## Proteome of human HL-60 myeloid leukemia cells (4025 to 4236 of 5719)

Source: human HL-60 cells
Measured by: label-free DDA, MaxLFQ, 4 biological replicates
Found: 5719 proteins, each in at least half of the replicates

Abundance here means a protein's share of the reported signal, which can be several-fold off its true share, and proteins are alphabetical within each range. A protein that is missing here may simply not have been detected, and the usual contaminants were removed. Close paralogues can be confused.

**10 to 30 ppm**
gene	accession	description
ACAD10	Q6JQN1	Acyl-CoA dehydrogenase family member 10
ACAD8	Q9UKU7	Isobutyryl-CoA dehydrogenase, mitochondrial
ACSS2	Q9NR19	Acetyl-coenzyme A synthetase, cytoplasmic
ADAM15	Q13444	Disintegrin and metalloproteinase domain-containing protein 15
ADAM17	P78536	Disintegrin and metalloproteinase domain-containing protein 17
ADO	Q96SZ5	2-aminoethanethiol dioxygenase
AGPAT2	O15120	1-acyl-sn-glycerol-3-phosphate acyltransferase beta
AKT2	P31751	RAC-beta serine/threonine-protein kinase
ANAPC4	Q9UJX5	Anaphase-promoting complex subunit 4
AP1G2	O75843	AP-1 complex subunit gamma-like 2
APOBR	Q0VD83	Apolipoprotein B receptor
ARFIP2	P53365	Arfaptin-2
ARHGAP9	Q9BRR9	Rho GTPase-activating protein 9
ARID1B	Q8NFD5	AT-rich interactive domain-containing protein 1B
ARMC8	Q8IUR7	Armadillo repeat-containing protein 8
ASCC1	Q8N9N2	Activating signal cointegrator 1 complex subunit 1
ATE1	O95260	Arginyl-tRNA--protein transferase 1
ATP11C	Q8NB49	Phospholipid-transporting ATPase IG
BAZ2A	Q9UIF9	Bromodomain adjacent to zinc finger domain protein 2A
BRD8	Q9H0E9	Bromodomain-containing protein 8
BRK1	Q8WUW1	Protein BRICK1
C11orf98	E9PRG8	Uncharacterized protein C11orf98
CBLL1	Q75N03	E3 ubiquitin-protein ligase Hakai
CBX8	Q9HC52	Chromobox protein homolog 8
CCNL1	Q9UK58	Cyclin-L1
CD4	P01730	T-cell surface glycoprotein CD4
CDC34	P49427	Ubiquitin-conjugating enzyme E2 R1
CDK13	Q14004	Cyclin-dependent kinase 13
CEP43	O95684	Centrosomal protein 43
CETN2	P41208	Centrin-2
CHMP5	Q9NZZ3	Charged multivesicular body protein 5
CHPF2	Q9P2E5	Chondroitin sulfate glucuronyltransferase
CHRAC1	Q9NRG0	Chromatin accessibility complex protein 1
CLP1	Q92989	Polyribonucleotide 5'-hydroxyl-kinase Clp1
COL23A1	Q86Y22	Collagen alpha-1(XXIII) chain
COPS7A	Q9UBW8	COP9 signalosome complex subunit 7a
CPNE3	O75131	Copine-3
CSNK1G2	P78368	Casein kinase I isoform gamma-2
CYB5R1	Q9UHQ9	NADH-cytochrome b5 reductase 1
DAXX	Q9UER7	Death domain-associated protein 6
DCP2	Q8IU60	m7GpppN-mRNA hydrolase
DDHD2	O94830	Triacylglycerol hydrolase DDHD2
DIPK2A	Q8NDZ4	Divergent protein kinase domain 2A
DNTTIP1	Q9H147	Deoxynucleotidyltransferase terminal-interacting protein 1
DPY19L1	Q2PZI1	Protein C-mannosyl-transferase DPY19L1
DROSHA	Q9NRR4	Ribonuclease 3
DUS1L	Q6P1R4	tRNA-dihydrouridine(16/17) synthase [NAD(P)(+)]-like
EDRF1	Q3B7T1	Erythroid differentiation-related factor 1
EFR3A	Q14156	Protein EFR3 homolog A
ELL	P55199	RNA polymerase II elongation factor ELL
ELOVL1	Q9BW60	Very long chain fatty acid elongase 1
ETNK1	Q9HBU6	Ethanolamine kinase 1
FLYWCH2	Q96CP2	FLYWCH family member 2
FMR1	Q06787	Fragile X messenger ribonucleoprotein 1
FNTB	P49356	Protein farnesyltransferase subunit beta
FPGS	Q05932	Folylpolyglutamate synthase, mitochondrial
FTSJ1	Q9UET6	tRNA (cytidine(32)/guanosine(34)-2'-O)-methyltransferase
FUNDC2	Q9BWH2	FUN14 domain-containing protein 2
FUT4	P22083	Alpha-(1,3)-fucosyltransferase 4
GCC2	Q8IWJ2	GRIP and coiled-coil domain-containing protein 2
GDI1	P31150	Rab GDP dissociation inhibitor alpha
GET4	Q7L5D6	Golgi to ER traffic protein 4 homolog
GLIPR2	Q9H4G4	Golgi-associated plant pathogenesis-related protein 1
GNB1L	Q9BYB4	Guanine nucleotide-binding protein subunit beta-like protein 1
GPR107	Q5VW38	Protein GPR107
GYG1	P46976	Glycogenin-1
HEXIM1	O94992	Protein HEXIM1
HK1	P19367	Hexokinase-1
HOMER3	Q9NSC5	Homer protein homolog 3
HSD17B7	P56937	3-keto-steroid reductase/17-beta-hydroxysteroid dehydrogenase 7
IER3IP1	Q9Y5U9	Immediate early response 3-interacting protein 1
IFRD2	Q12894	Interferon-related developmental regulator 2
IFT25	Q9Y547	Intraflagellar transport protein 25 homolog
INTS8	Q75QN2	Integrator complex subunit 8
ISCA2	Q86U28	Iron-sulfur cluster assembly 2 homolog, mitochondrial
ITSN2	Q9NZM3	Intersectin-2
KDM3A	Q9Y4C1	Lysine-specific demethylase 3A
LACTB	P83111	Serine beta-lactamase-like protein LACTB, mitochondrial
LCMT1	Q9UIC8	Leucine carboxyl methyltransferase 1
LIPA	P38571	Lysosomal acid lipase/cholesteryl ester hydrolase
LRCH1	Q9Y2L9	Leucine-rich repeat and calponin homology domain-containing protein 1
LRRFIP2	Q9Y608	Leucine-rich repeat flightless-interacting protein 2
LRSAM1	Q6UWE0	E3 ubiquitin-protein ligase LRSAM1
MAFG	O15525	Transcription factor MafG
MAN1A1	P33908	Mannosyl-oligosaccharide 1,2-alpha-mannosidase IA
MAN1B1	Q9UKM7	Endoplasmic reticulum mannosyl-oligosaccharide 1,2-alpha-mannosidase
MARK3	P27448	MAP/microtubule affinity-regulating kinase 3
MCEE	Q96PE7	Methylmalonyl-CoA epimerase, mitochondrial
ME3	Q16798	NADP-dependent malic enzyme, mitochondrial
MECP2	P51608	Methyl-CpG-binding protein 2
MED17	Q9NVC6	Mediator of RNA polymerase II transcription subunit 17
MED22	Q15528	Mediator of RNA polymerase II transcription subunit 22
MED24	O75448	Mediator of RNA polymerase II transcription subunit 24
MED4	Q9NPJ6	Mediator of RNA polymerase II transcription subunit 4
METTL14	Q9HCE5	N(6)-adenosine-methyltransferase non-catalytic subunit METTL14
METTL16	Q86W50	RNA N(6)-adenosine-methyltransferase METTL16
MGAT1	P26572	Alpha-1,3-mannosyl-glycoprotein 2-beta-N-acetylglucosaminyltransferase
MIOS	Q9NXC5	GATOR2 complex protein MIOS
MKLN1	Q9UL63	Muskelin
MMTAG2	Q9BU76	Multiple myeloma tumor-associated protein 2
MNAT1	P51948	CDK-activating kinase assembly factor MAT1
MROH1	Q8NDA8	Maestro heat-like repeat-containing protein family member 1
MRPL34	Q9BQ48	Large ribosomal subunit protein bL34m
MSH3	P20585	DNA mismatch repair protein Msh3
MT-ND1	P03886	NADH-ubiquinone oxidoreductase chain 1
MTG1	Q9BT17	Mitochondrial ribosome-associated GTPase 1
MTM1	Q13496	Myotubularin
MVD	P53602	Diphosphomevalonate decarboxylase
MYD88	Q99836	Myeloid differentiation primary response protein MyD88
MYO1E	Q12965	Unconventional myosin-Ie
NACC1	Q96RE7	Nucleus accumbens-associated protein 1
NCF1/NCF1B/NCF1C	P14598	Neutrophil cytosol factor 1
NIT1	Q86X76	Deaminated glutathione amidase
NME7	Q9Y5B8	Nucleoside diphosphate kinase homolog 7
NOPCHAP1	Q8N5I9	NOP protein chaperone 1
NPRL2	Q8WTW4	GATOR1 complex protein NPRL2
NSD3	Q9BZ95	Histone-lysine N-methyltransferase NSD3
NSMCE2	Q96MF7	E3 SUMO-protein ligase NSE2
NUDT16L1	Q9BRJ7	Tudor-interacting repair regulator protein
OMA1	Q96E52	Metalloendopeptidase OMA1, mitochondrial
ORC1	Q13415	Origin recognition complex subunit 1
OXNAD1	Q96HP4	Oxidoreductase NAD-binding domain-containing protein 1
PARP2	Q9UGN5	Poly [ADP-ribose] polymerase 2
PARP4	Q9UKK3	Protein mono-ADP-ribosyltransferase PARP4
PARS2	Q7L3T8	Probable proline--tRNA ligase, mitochondrial
PCLAF	Q15004	PCNA-associated factor
PDK3	Q15120	[Pyruvate dehydrogenase (acetyl-transferring)] kinase isozyme 3, mitochondrial
PGGT1B	P53609	Geranylgeranyl transferase type-1 subunit beta
PHF2	O75151	Lysine-specific demethylase PHF2
PINX1	Q96BK5	PIN2/TERF1-interacting telomerase inhibitor 1
PKMYT1	Q99640	Membrane-associated tyrosine- and threonine-specific cdc2-inhibitory kinase
PLEKHO2	Q8TD55	Pleckstrin homology domain-containing family O member 2
POLE2	P56282	DNA polymerase epsilon subunit 2
POLR2D	O15514	DNA-directed RNA polymerase II subunit RPB4
POLR3D	P05423	DNA-directed RNA polymerase III subunit RPC4
POMK	Q9H5K3	Protein O-mannose kinase
PRC1	O43663	Protein regulator of cytokinesis 1
PRKAB1	Q9Y478	5'-AMP-activated protein kinase subunit beta-1
PUS7L	Q9H0K6	Pseudouridylate synthase PUS7L
RALB	P11234	Ras-related protein Ral-B
RALGAPB	Q86X10	Ral GTPase-activating protein subunit beta
RB1CC1	Q8TDY2	RB1-inducible coiled-coil protein 1
RGPD3	A6NKT7	RanBP2-like and GRIP domain-containing protein 3
RIMOC1	A6NDU8	RAB7A-interacting MON1-CCZ1 complex subunit 1
RMDN1	Q96DB5	Regulator of microtubule dynamics protein 1
RMDN3	Q96TC7	Regulator of microtubule dynamics protein 3
RMND5A	Q9H871	E3 ubiquitin-protein transferase RMND5A
RPUSD2	Q8IZ73	Pseudouridylate synthase RPUSD2
RSRC1	Q96IZ7	Serine/Arginine-related protein 53
SAP30	O75446	Histone deacetylase complex subunit SAP30
SASH3	O75995	SAM and SH3 domain-containing protein 3
SCLY	Q96I15	Selenocysteine lyase
SDE2	Q6IQ49	Splicing regulator SDE2
SEC24A	O95486	Protein transport protein Sec24A
SFXN2	Q96NB2	Sideroflexin-2
SHKBP1	Q8TBC3	SH3KBP1-binding protein 1
SIRT5	Q9NXA8	NAD-dependent protein deacylase sirtuin-5, mitochondrial
SLBP	Q14493	Histone RNA hairpin-binding protein
SLC2A5	P22732	Solute carrier family 2, facilitated glucose transporter member 5
SLC30A1	Q9Y6M5	Proton-coupled zinc antiporter SLC30A1
SLC30A7	Q8NEW0	Zinc transporter 7
SLC30A9	Q6PML9	Proton-coupled zinc antiporter SLC30A9, mitochondrial
SLC35F6	Q8N357	Solute carrier family 35 member F6
SLC39A3	Q9BRY0	Zinc transporter ZIP3
SLC43A1	O75387	Large neutral amino acids transporter small subunit 3
SLC44A1	Q8WWI5	Choline transporter-like protein 1
SMAP1	Q8IYB5	Stromal membrane-associated protein 1
SNUPN	O95149	Snurportin-1
SPAST	Q9UBP0	Spastin
SPRYD7	Q5W111	SPRY domain-containing protein 7
SRGAP2	O75044	SLIT-ROBO Rho GTPase-activating protein 2
STK38	Q15208	Serine/threonine-protein kinase 38
STRN3	Q13033	Striatin-3
SUPT4H1	P63272	Transcription elongation factor SPT4
SYF2	O95926	Pre-mRNA-splicing factor SYF2
SYNRG	Q9UMZ2	Synergin gamma
SYTL1	Q8IYJ3	Synaptotagmin-like protein 1
TAB1	Q15750	TGF-beta-activated kinase 1 and MAP3K7-binding protein 1
TACC2	O95359	Transforming acidic coiled-coil-containing protein 2
TAF2	Q6P1X5	Transcription initiation factor TFIID subunit 2
TAF5	Q15542	Transcription initiation factor TFIID subunit 5
TCF3	P15923	Transcription factor E2-alpha
TIMM17A	Q99595	Mitochondrial import inner membrane translocase subunit Tim17-A
TMED8	Q6PL24	Protein TMED8
TMEM245	Q9H330	Transmembrane protein 245
TMEM256	Q8N2U0	Transmembrane protein 256
TMEM68	Q96MH6	DGAT1/2-independent enzyme synthesizing storage lipids
TMEM87B	Q96K49	Transmembrane protein 87B
TMUB1	Q9BVT8	Transmembrane and ubiquitin-like domain-containing protein 1
TOR4A	Q9NXH8	Torsin-4A
TPMT	P51580	Thiopurine S-methyltransferase
TRADD	Q15628	Tumor necrosis factor receptor type 1-associated DEATH domain protein
TTC13	Q8NBP0	Tetratricopeptide repeat protein 13
TTC19	Q6DKK2	Tetratricopeptide repeat protein 19, mitochondrial
TTI2	Q6NXR4	TELO2-interacting protein 2
TXNL4A	P83876	Thioredoxin-like protein 4A
TYW1/TYW1B	Q9NV66	S-adenosyl-L-methionine-dependent tRNA 4-demethylwyosine synthase TYW1
UBR2	Q8IWV8	E3 ubiquitin-protein ligase UBR2
UHRF2	Q96PU4	E3 ubiquitin-protein ligase UHRF2
UNC119B	A6NIH7	Protein unc-119 homolog B
UQCC4	Q4G0I0	Ubiquinol-cytochrome c reductase complex assembly factor 4
USP13	Q92995	Ubiquitin carboxyl-terminal hydrolase 13
USP25	Q9UHP3	Ubiquitin carboxyl-terminal hydrolase 25
UXT	Q9UBK9	Protein UXT
VAMP3	Q15836	Vesicle-associated membrane protein 3
VPS53	Q5VIR6	Vacuolar protein sorting-associated protein 53 homolog
WAC	Q9BTA9	WW domain-containing adapter protein with coiled-coil
XRN1	Q8IZH2	5'-3' exoribonuclease 1
YEATS4	O95619	YEATS domain-containing protein 4
YIPF5	Q969M3	Protein YIPF5
ZNF516	Q92618	Zinc finger protein 516
ZNF787	Q6DD87	Zinc finger protein 787